Homo sapiens FAP Prolyl endopeptidase FAP

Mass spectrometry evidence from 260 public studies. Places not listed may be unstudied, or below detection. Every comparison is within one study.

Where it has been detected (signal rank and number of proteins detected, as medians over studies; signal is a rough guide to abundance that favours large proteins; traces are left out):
- 3D bone model [no. 130 of 3300 (1 study)]
- fibroblasts (Homo sapiens with Human betaherpesvirus 5) [no. 210 of 6900 (1 study)]
- valve interstitial cells [no. 240 of 7600 (1 study)]
- coronary artery smooth muscle cells [no. 190 of 3700 (2 studies, 150 to 230)]
- medulla-derived Silk-Ovarioids [no. 85 of 580 (1 study)]
- cortex-derived Silk-Ovarioids [no. 86 of 580 (1 study)]
- osteoblasts [no. 310 of 7100 (1 study)]
- myospheres [no. 180 of 2500 (1 study)]
- kidney tubular epithelial cells [no. 370 of 9200 (1 study)]
- hepatic stellate cells [no. 320 of 6400 (1 study)]
- Tig120 fibroblasts [no. 250 of 3500 (1 study)]
- cardiac fibroblasts [no. 320 of 3200 (2 studies, 280 to 350)]
- mesangial cells [no. 510 of 6800 (1 study)]
- gingival fibroblasts (Homo sapiens with Human alphaherpesvirus 1) [no. 530 of 5200 (1 study)]
- astrocytes [no. 580 of 5600 (1 study)]
- HFF cells infected with parasites (Toxoplasma gondii with Homo sapiens) [no. 520 of 4000 (1 study)]
- bone marrow stromal cells [no. 470 of 2800 (2 studies, 450 to 490)]
- dermal fibroblasts [no. 700 of 5700 (9 studies, middle half 290 to 950)]
- pleura [no. 710 of 5500 (1 study)]
- testicular peritubular cells [no. 490 of 2600 (2 studies, 430 to 560)]
- foreskin fibroblasts [no. 540 of 3000 (3 studies, 200 to 900)]
- bone marrow stromal stem cells [no. 600 of 3700 (1 study)]
- choroid plexus organoids [no. 780 of 6300 (1 study)]
- pancreatic tumor stroma [no. 460 of 1900 (1 study)]
- skeletal muscle myotubes [no. 630 of 3400 (2 studies, 290 to 960)]
- lung microvascular endothelial cells [no. 740 of 4600 (1 study)]
- mesenchymal stem cells [no. 790 of 4800 (4 studies, 320 to 2100)]
- N/TERT-1 keratinocytes [no. 940 of 6900 (1 study)]
- SGBS preadipocytes [no. 580 of 2600 (1 study)]
- skin fibroblasts [no. 740 of 4100 (9 studies, middle half 510 to 1200)]
- olfactory neuroepithelial cells [no. 640 of 2900 (1 study)]
- cardiac microtissue [no. 680 of 3300 (1 study)]
- pancreatic tumor [no. 860 of 5100 (4 studies, 470 to 2200)]
- cultured adipocytes [no. 970 of 6000 (1 study)]
- bone marrow mesenchymal stem cells [no. 940 of 5500 (2 studies, 720 to 1200)]
- fibroblasts [no. 980 of 5700 (6 studies, 200 to 1900)]
- bone marrow mesenchymal stromal cells [no. 950 of 4800 (2 studies, 840 to 1100)]
- fibroblasts (Homo sapiens with Murine respirovirus) [no. 1200 of 7300 (1 study)]
- aortic valve [no. 860 of 3800 (1 study)]
- blood plasma [no. 450 of 960 (2 studies, 340 to 570)]
- myoblasts (Homo sapiens with Zika virus) [no. 840 of 3300 (1 study)]
- MRC-5 cells (Homo sapiens with Simian adenovirus Y25 with Severe acute respiratory syndrome coronavirus 2) [no. 1100 of 5900 (1 study)]
- meibomian gland carcinoma cells [no. 900 of 3800 (1 study)]
- astrocytes (Homo sapiens with Severe acute respiratory syndrome coronavirus 2) [no. 1100 of 5600 (1 study)]
- pericytes [no. 1200 of 6500 (1 study)]
- myotubes [no. 920 of 3700 (2 studies, 390 to 1400)]
- HFFF-TERT fibroblasts (Homo sapiens with human cytomegalovirus) [no. 1200 of 5800 (1 study)]
- HFF-1 cells (Homo sapiens with Human betaherpesvirus 5) [no. 1100 of 5100 (1 study)]
- synovial membrane [no. 1300 of 7000 (1 study)]
- myoblasts [no. 960 of 3400 (1 study)]
- DKFZ-BT66 cells [no. 1200 of 5700 (1 study)]
- HFFF2 cells [no. 1400 of 6700 (1 study)]
- TIG-3 cells [no. 1400 of 6700 (1 study)]
- carotid atherosclerotic plaque [no. 1100 of 4400 (1 study)]
- aortic smooth muscle cells [no. 1200 of 5300 (1 study)]
- HFF-1 cells [no. 1200 of 4700 (4 studies, 1100 to 3400)]
- Hs 578T cells [no. 1300 of 5800 (1 study)]
- WI-38 cells [no. 890 of 2500 (1 study)]
- endometrial stromal cells [no. 650 of 1300 (1 study)]
- astrocytes (Homo sapiens with Human immunodeficiency virus 1 with Severe acute respiratory syndrome coronavirus 2) [no. 1400 of 5600 (1 study)]
- bile duct [no. 1300 of 4600 (1 study)]
- glioblastoma cells [no. 1500 of 6400 (3 studies, 1400 to 4100)]
- pericytes (Homo sapiens with Severe acute respiratory syndrome coronavirus 2) [no. 1500 of 6500 (1 study)]
- carotid artery [no. 890 of 2200 (1 study)]
- cytotrophoblast progenitor cells [no. 1000 of 2900 (1 study)]
- HFFF-TERT fibroblasts (Homo sapiens with Human betaherpesvirus 5) [no. 1600 of 7000 (2 studies, 1300 to 2000)]
- cholangiocytes [no. 1700 of 7500 (1 study)]
- placenta barrier model [no. 1700 of 7000 (1 study)]
- IMR-90 cells [no. 1700 of 7500 (1 study)]
- BJ fibroblasts [no. 1000 of 2500 (1 study)]
- pancreatic stroma [no. 920 of 2000 (1 study)]
- HFF-1 cells (Homo sapiens with Monkeypox virus) [no. 1200 of 3000 (1 study)]
- 1BR3-hTERT cells [no. 1800 of 7400 (1 study)]
- pericytes (Homo sapiens with Human immunodeficiency virus 1 with Severe acute respiratory syndrome coronavirus 2) [no. 1700 of 6500 (1 study)]
- ovary [no. 1000 of 2300 (1 study)]
- RPE1 cells [no. 1600 of 5100 (2 studies, 960 to 2200)]
- high-grade glioma [no. 1500 of 4600 (1 study)]
- breast tumor [no. 1400 of 3900 (4 studies, 1100 to 2700)]
- articular chondrocytes [no. 1400 of 4000 (2 studies, 450 to 2300)]
- MRC-5 cells [no. 1600 of 4700 (2 studies, 870 to 2300)]
- exocrine pancreas parenchyma [no. 1700 of 5900 (1 study)]
- fibroblastic foci [no. 1200 of 2700 (1 study)]
- HFFF-TERT fibroblasts (Homo sapiens with Vaccinia virus) [no. 1900 of 6900 (2 studies, 1400 to 2500)]
- hTERT RPE-1 cells [no. 2000 of 7100 (3 studies, 1500 to 4900)]
- amniotic fluid [no. 1000 of 1700 (2 studies, 840 to 1200)]
- HFE145 cells [no. 1200 of 2400 (1 study)]
- HFFF-TERT fibroblasts [no. 2100 of 6900 (2 studies, 1500 to 2600)]
- synovial fibroblasts [no. 1600 of 4100 (2 studies, 1500 to 1700)]
- cartilage chondrocytes [no. 1400 of 3100 (1 study)]
- HCA2 fibroblasts [no. 1200 of 2000 (1 study)]
- brain [no. 2100 of 6300 (1 study)]
- bone marrow mesenchymal progenitor cells [no. 1600 of 3500 (1 study)]
- adipocytes [no. 1500 of 3000 (1 study)]
- brown adipocytes [no. 1500 of 3100 (1 study)]
- ARPE-19 cells [no. 2200 of 6600 (2 studies, 1400 to 3000)]
- skeletal muscle fibers [no. 1400 of 2400 (1 study)]
- skeletal muscle [no. 2000 of 5100 (1 study)]
- liver spheroids [no. 2300 of 5900 (1 study)]
- liver metastasis [no. 2500 of 7000 (1 study)]
- U-87 MG cells [no. 2200 of 5400 (2 studies, 1000 to 3400)]
- oral squamous cell carcinoma [no. 2000 of 4600 (1 study)]
- soleus muscle [no. 2300 of 5800 (1 study)]
- lentoid bodies [no. 2800 of 8700 (1 study)]
- EA.hy926 cells [no. 2700 of 7900 (2 studies, 2200 to 3200)]
- metastatic pancreatic ductal adenocarcinoma tumor [no. 2600 of 7000 (1 study)]
- cancer-associated fibroblasts [no. 2600 of 6700 (2 studies, 2200 to 3000)]
- pancreatic tumor epithelium [no. 1800 of 3200 (1 study)]
- femoral artery [no. 1900 of 3600 (1 study)]
- HPNE cells [no. 2300 of 4900 (1 study)]
- pancreatic islets [no. 2400 of 5200 (2 studies, 2200 to 2600)]
- blood outgrowth endothelial cells [no. 3000 of 8300 (1 study)]
- head and neck squamous cell carcinoma tumor [no. 3200 of 9200 (1 study)]
- DKFZ-BT40 cells [no. 2500 of 5600 (1 study)]
- lung tumor [no. 2600 of 5700 (4 studies, 1400 to 3900)]
- iPSC-derived macrophages [no. 3300 of 9100 (1 study)]
- BJ-5ta cells [no. 2800 of 6400 (1 study)]
- WM239A cells [no. 3000 of 7200 (1 study)]
- colorectal tumor [no. 2800 of 6100 (3 studies, 2200 to 4000)]
- temporal artery [no. 2300 of 4200 (1 study)]
- HSMM-C3 cells [no. 2300 of 4100 (1 study)]
- skin [no. 2500 of 4800 (3 studies, 1900 to 3200)]
- colon [no. 2800 of 5800 (2 studies, 1300 to 4400)]
- dental pulp stem cells [no. 2400 of 4400 (1 study)]
- adipose-derived stem cells [no. 2100 of 3100 (1 study)]
- mitral valve [no. 2000 of 3000 (1 study)]
- thoracic aorta [no. 3200 of 6800 (1 study)]
- CD4+CCR6+ T cells [no. 2700 of 5000 (1 study)]
- breast [no. 3000 of 5900 (3 studies, 1500 to 3200)]
- lung [no. 4100 of 9800 (2 studies, 2800 to 5400)]
- Ewing sarcoma cells [no. 3600 of 7300 (1 study)]
- ovarian tumor [no. 3800 of 8100 (2 studies, 2300 to 5400)]
- tumor [no. 3400 of 6200 (1 study)]
- stem cell-derived cardiomyocyte aggregates [no. 2700 of 4000 (1 study)]
- pancreas [no. 3500 of 6400 (2 studies, 2900 to 4100)]
- U2OS cells [no. 3700 of 7100 (2 studies, 940 to 6500)]
- HFFF2 cells (Homo sapiens with Human betaherpesvirus 5) [no. 3700 of 6800 (1 study)]
- HLE-B3 cells [no. 3100 of 4600 (1 study)]
- U251 cells [no. 3300 of 5200 (1 study)]
- melanoma [no. 4100 of 7400 (2 studies, 3700 to 4500)]
- tumor pericytes [no. 3700 of 5600 (1 study)]
- iPSC-derived astrocytes [no. 4100 of 6900 (3 studies, 2100 to 4300)]
- 1321N1 cells [no. 5300 of 11000 (1 study)]
- kidney [no. 4100 of 6400 (1 study)]
- BT-549 cells [no. 4600 of 7500 (1 study)]
- SH-SY5Y cells [no. 4900 of 8400 (1 study)]
- embryonic stem cells [no. 5100 of 9000 (1 study)]
- fibroblasts (Homo sapiens with human cytomegalovirus) [no. 4400 of 6600 (1 study)]
- embryoid bodies [no. 5300 of 9000 (1 study)]
- MCF10A cells [no. 5200 of 7800 (2 studies, 4300 to 6200)]
- Merkel cell carcinoma xenograft tumor (Homo sapiens with Mus musculus) [no. 7500 of 11000 (1 study)]

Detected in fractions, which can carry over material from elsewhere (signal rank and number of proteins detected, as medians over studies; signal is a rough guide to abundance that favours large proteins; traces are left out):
- pancreatic stellate cells, cell surface [no. 9 of 1800 (1 study)]
- HFFF-TERT fibroblasts, cell surface [no. 52 of 1900 (2 studies, 34 to 71)]
- HF-TERT fibroblasts, cell surface (Homo sapiens with human cytomegalovirus) [no. 53 of 1700 (1 study)]
- N/TERT keratinocytes, cell surface [no. 100 of 2800 (1 study)]
- engineered vascular tissue, soluble extract [no. 180 of 8100 (1 study)]
- dermal fibroblasts, microfibrils [no. 44 of 270 (1 study)]
- carotid atherosclerotic plaque, extracellular vesicles [no. 140 of 1100 (1 study)]
- virions (Human betaherpesvirus 5 with Homo sapiens) [no. 220 of 2800 (1 study)]
- trophectoderm stem cells, extracellular vesicles [no. 260 of 2300 (1 study)]
- fibroblasts, organelles [no. 460 of 6700 (1 study)]
- mesenchymal stromal cells, extracellular vesicles [no. 300 of 2200 (1 study)]
- fibroblasts, organelles (Homo sapiens with Murine respirovirus) [no. 530 of 6700 (1 study)]
- 3D bone model, culture medium [no. 310 of 2300 (1 study)]
- vascular smooth muscle cells, extracellular vesicles [no. 360 of 2300 (2 studies, 210 to 510)]
- adipose-derived mesenchymal stromal cells, culture medium [no. 230 of 880 (3 studies, 130 to 1300)]
- MRC-5 cells, extracellular vesicles [no. 220 of 830 (1 study)]
- mesenchymal stem cells, culture medium [no. 250 of 950 (1 study)]
- HIPEC cells, extracellular vesicles [no. 400 of 2200 (1 study)]
- aortic valve, extracellular vesicles [no. 260 of 900 (1 study)]
- nasal epithelial cells, mucus [no. 560 of 4000 (1 study)]
- blood plasma, depleted of abundant proteins [no. 390 of 1600 (3 studies, 240 to 400)]
- breast fibroblasts, extracellular vesicles [no. 430 of 1900 (1 study)]
- engineered vascular tissue, ECM-enriched extract (guanidine) [no. 900 of 7800 (1 study)]
- HIPEC cells, extracellular vesicles (Homo sapiens with Human betaherpesvirus 5) [no. 500 of 2300 (1 study)]
- MRC-5 cells, membranes [no. 600 of 2800 (1 study)]
- adipocytes, mitochondria [no. 530 of 2000 (1 study)]
- ascites, extracellular vesicles [no. 650 of 2900 (1 study)]
- foreskin fibroblasts, cytoplasm [no. 990 of 5900 (1 study)]
- ASC52telo cells, extracellular vesicles [no. 820 of 3700 (1 study)]
- RPE1 cells, DNA-protein cross-links [no. 650 of 2200 (1 study)]
- glioblastoma cells, mitochondria-associated membranes [no. 1300 of 7500 (1 study)]
- foreskin fibroblasts, nucleus [no. 1000 of 4500 (1 study)]
- myoblasts, membranes [no. 840 of 3000 (1 study)]
- fibroblasts, nucleus [no. 1300 of 6600 (1 study)]
- fibroblasts, nucleus (Homo sapiens with Murine respirovirus) [no. 1400 of 6600 (1 study)]
- metastatic melanoma tissue, extracellular vesicles [no. 1500 of 6000 (1 study)]
- IMR-90 cells, soluble fraction [no. 1900 of 7100 (1 study)]

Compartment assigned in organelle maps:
- plasma membrane [MRC-5 cells, fibroblasts, HFFF2 cells]

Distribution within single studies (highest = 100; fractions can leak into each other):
- thyroid cancer cells 100, pleura cancer cell lines 42, skin cancer cell lines 13, bone cancer cell lines 8, down to stomach cancer cell lines 3
- SUM149PT cells 100, MDA-MB-157 cells 56, HCC38 cells 50, BT-20 cells 25, down to T47D cells 15
- hepatic stellate cells 100, liver sinusoidal endothelial cells 2
- foreskin fibroblasts 100, induced pluripotent stem cells 12, embryoid bodies 11
- foreskin fibroblasts 100, embryonic stem cells 12, embryoid bodies 12
- foreskin fibroblasts 100, embryoid bodies 18, embryonic stem cells 16
- adipose-derived mesenchymal stromal cells extracellular vesicles 100, dermal fibroblasts extracellular vesicles 81, dermal fibroblasts culture medium 4, adipose-derived mesenchymal stromal cells culture medium 3
- foreskin fibroblasts 100, 2102Ep cells 4
- fractions of trophectoderm stem cells: extracellular vesicles 100, nanovesicles 11, whole 1
- RPE1 cells 100, U2OS cells 6, HEK293T cells 3, HCT116 cells 2
- astrocytes 100, GIN31 cells 88, GIN8 cells 62

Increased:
- human 1BR3-hTERT immortalized fibroblasts; 6 Gy irradiation (48 h) vs untreated, in PBRM1 knockout cells: 2.4× (n=2)
- surgically resected breast tissue from patients with triple-negative breast cancer; triple-negative breast tumor vs matched adjacent non-tumor tissue: 2.1× (n=9)
- cerebrospinal fluid from human patients; subarachnoid hemorrhage vs control: 1.6× (n=4)
- extracellular vesicles isolated from the interstitium of human colon tissue; colon tumour vs non-tumour mucosa: 12× (n=10)
- normal human dermal fibroblasts cultured in vitro; conversion into adipocyte-like cells vs non-converted fibroblasts: 1.7× (n=6)
- human hTERT RPE-1 retinal pigment epithelial cells; ionizing radiation-induced senescence vs proliferating cells: 2.6× (n=4)
- NP-40-insoluble fraction of human IMR90 lung fibroblasts; replicative senescent vs proliferative: 1.6× (n=4)
- NP-40-insoluble fraction of human IMR90 lung fibroblasts; replicative senescent vs proliferative, both ATP-supplemented: 1.6× (n=4)
- NP-40-soluble fraction of human IMR90 lung fibroblasts; replicative senescent vs proliferative: 1.9× (n=4)
- NP-40-soluble fraction of human IMR90 lung fibroblasts; replicative senescent vs proliferative, both ATP-supplemented: 2× (n=4)
- total lysate of human IMR90 lung fibroblasts; replicative senescent vs proliferative: 1.9× (n=4)
- proliferative early-passage human IMR90 lung fibroblasts; Inflachromene (5 days) vs untreated: 1.7× (n=3)
- proliferative early-passage human IMR90 lung fibroblasts; serum starvation (0.01% FBS, 1 day) vs complete medium: 1.6× (n=3)
- human IMR90 lung fibroblasts; replicative senescent vs proliferative cells: 1.8× (n=4)
- human IMR90 lung fibroblasts; replicative senescence vs proliferative cells: 1.5× (n=4)
- human IMR90 lung fibroblasts; replicative senescence vs proliferative: 1.6× (n=4)
- kidney organoids differentiated from human induced pluripotent stem cells; day 34 vs day 22 of differentiation: 23× (n=3)
- RIPA-soluble protein fraction of human liver tissue; severe alcohol-related hepatitis vs alcohol-related cirrhosis: 3.4× (n=12)
- lung tissue of non-small cell lung cancer patients; lung tumor vs normal tumor-adjacent tissue: 3.4× (n=25)
- human MCF10A cells; TGF-β1 (10 days) vs untreated: 10× (n=2)
- formalin-fixed paraffin-embedded pancreas tissue from people; pancreatic ductal adenocarcinoma vs normal: quantified only in ductal adenocarcinoma (n=9)
- human RPE1 cells arrested in G1 with palbociclib; palbociclib 6 days vs 2 days: 1.9× (n=3)
- in vitro differentiated human SGBS adipocytes; 10 µM TBBPA vs DMSO (8 days): 1.9× (n=4)
- human SH-SY5Y neuroblastoma cells; differentiation for 10 days vs undifferentiated, wild type: 6.4× (n=3)
- human SW1222 colorectal cancer cells; hypoxia vs normoxia, both at pH 6.4: 2.5× (n=3)
- human SW1222 colorectal cancer cells; acidic pH 6.4 vs pH 7.4, both in hypoxia: 2.2× (n=3)
- PMA-differentiated human THP-1 macrophages vs human THP-1 cells; PMA-differentiated M0 macrophages vs undifferentiated THP-1 monocytes: quantified only in M0 (n=3)
- human WI-38 fibroblast cells; aging vs control: 2.2×

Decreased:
- primary human brain astrocytes cultured from healthy cortical tissue; SARS-CoV-2 infection vs mock: 1.7× (n=3)
- primary human brain astrocytes cultured from healthy cortical tissue; HIV-1 and SARS-CoV-2 co-infection vs mock: 2.7× (n=3)
- high-abundance-protein-depleted serum from adult humans; COVID-19 patients vs healthy controls: 1.5× (n=7)
- human bone marrow-derived mesenchymal stromal cells expanded in culture; adipogenic differentiation (14 days) vs undifferentiated: 9.3× (n=5)
- colorectal carcinoma tissue vs colorectal adenoma tissue; colorectal cancer vs adenoma: 4× (n=30)
- adipocytes differentiated in culture from stromal vascular fraction cells of human subcutaneous adipose tissue; rosiglitazone vs solvent control: 5.3× (n=7)
- microdissected parenchymal regions of pancreas from pancreatic ductal adenocarcinoma patients; neoplastic parenchyma vs histologically healthy acinar parenchyma: 1.5× (n=9)
- human embryonic stem cell-derived skeletal muscle myotubes (GENEA016 line) differentiated in culture; follistatin vs untreated: 1.7× (n=3)
- human HFF-1 foreskin fibroblasts; HCMV infection (72 h) vs mock, in wild-type cells: 2.3× (n=4)
- human HFF-1 foreskin fibroblasts; HCMV infection (72 h) vs mock, in ZAP knockout cells: 1.8× (n=4)
- human HFFF-TERT fibroblasts, cell-surface glycoprotein enrichment; vaccinia virus infection (18 h) vs mock: 1.3× (n=2)
- human induced pluripotent stem cells 201B7 vs human dermal fibroblasts HDF1388 in culture; iPSC 201B7 vs parental dermal fibroblasts: quantified only in Fibroblasts (n=3)
- fresh-frozen tumour tissue from patients with liver or bile duct cancers; hepatocellular carcinoma vs intrahepatic cholangiocarcinoma on normal liver: 4× (n=6)
- serum-free culture medium of human MDA-MB-231 breast cancer cells; palbociclib (7 days) vs DMSO: 2× (n=3)
- human RPE1 cells arrested in G1 with palbociclib; enlarged cells vs contact-inhibited cells, both in palbociclib for 6 days: 2.3× (n=3)
- in vitro differentiated human SGBS adipocytes; rosiglitazone vs DMSO (8 days): 1.5× (n=3)
- culture supernatant of human THP-1 cells; TNF plus cycloheximide (24 h) vs before treatment: quantified only in 0 h (n=4)

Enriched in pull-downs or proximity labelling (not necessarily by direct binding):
- extracellular vesicles from primary human adipose-derived stem/stromal cells cultured in serum-free medium vs conditioned medium of primary human adipose-derived stem/stromal cells cultured in serum-free medium; extracellular vesicles vs conditioned medium: 44× (n=3)
- extracellular vesicles from primary human dermal fibroblasts cultured in serum-free medium vs conditioned medium of primary human dermal fibroblasts cultured in serum-free medium; extracellular vesicles vs conditioned medium: 20× (n=3)
- anti-HA pull-downs from human glioblastoma cells; CD47 pull-down vs control vector: quantified only in CD47 full length (n=3)
- primary high-grade serous ovarian cancer cells derived from patient ascites and cultured ex vivo; 3D spheres enriched for cancer stem cells vs adherent 2D culture: 7.6× (n=10)
- streptavidin pull-downs from human U87MG glioma cells; endocytosed biotinylated capture vs control capture, normoxia: quantified only in Endocytosed normoxia (n=3)
- streptavidin pull-downs from human U87MG glioma cells; endocytosed biotinylated capture vs control capture, hypoxia: quantified only in Endocytosed hypoxia (n=3)

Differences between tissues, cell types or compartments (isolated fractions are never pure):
- Homo sapiens; embryonal carcinoma cells vs foreskin fibroblasts: 22× lower (n=3)
- Homo sapiens; cancer-associated fibroblasts vs cancer cell lines: 37× higher (n=3)
- Homo sapiens; embryonic stem cells vs foreskin fibroblasts: quantified only in Fibroblasts (n=3)
- Homo sapiens; fibroblasts vs embryonic stem cells: 4.6× higher (n=3)
- Homo sapiens; fibroblasts vs iPSCs: 8.2× higher (n=3)
- Homo sapiens; foreskin fibroblasts vs H9 embryonic stem cells: 7.9× higher (n=3)
- Homo sapiens; foreskin fibroblasts vs HS980 embryonic stem cells: 6.3× higher (n=3)
- Homo sapiens; hepatic stellate cells vs hepatocytes: quantified only in Stellate cells (n=3)
- serum-free conditioned medium of human MRC5 lung fibroblasts; extracellular vesicle fraction vs soluble factor fraction: 3.4× higher (n=5)
- Homo sapiens; islets vs exocrine tissue, non-pregnant: 3× higher (n=6)
- Homo sapiens; stroma vs tumor epithelium: 6.1× higher (n=15)
- Homo sapiens; subacromial bursa vs supraspinatus tendon: 1.7× lower (n=7)
- Homo sapiens trophectoderm stem cells; extracellular vesicles vs whole cell lysate: 95× higher (n=6)